## Sus scrofa SESTD1 (SEC14 and spectrin domain containing 1) [A0A5G2R8J2]

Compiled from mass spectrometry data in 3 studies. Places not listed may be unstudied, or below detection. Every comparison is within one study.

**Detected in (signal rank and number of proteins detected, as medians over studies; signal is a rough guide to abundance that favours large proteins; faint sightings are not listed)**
- granulosa cells; no. 2100 of 4300 (1 study)
- caudate nucleus; no. 3500 of 5100 (1 study)
- anterior pituitary cells; no. 4100 of 6400 (1 study)